Mesocricetus auratus Thioredoxin-dependent peroxide reductase mitochondrial (Prdx3)

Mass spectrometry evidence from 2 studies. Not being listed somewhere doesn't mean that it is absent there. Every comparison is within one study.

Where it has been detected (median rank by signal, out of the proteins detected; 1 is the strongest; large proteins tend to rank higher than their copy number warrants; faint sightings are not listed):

inferior colliculus: rank 93 of 5000 (1 study)
BHK-21 cells: rank 680 of 7000 (1 study)

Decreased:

hamster BHK-21 fibroblast cells; 4 °C cold exposure vs 37 °C: 1.4x (n=4)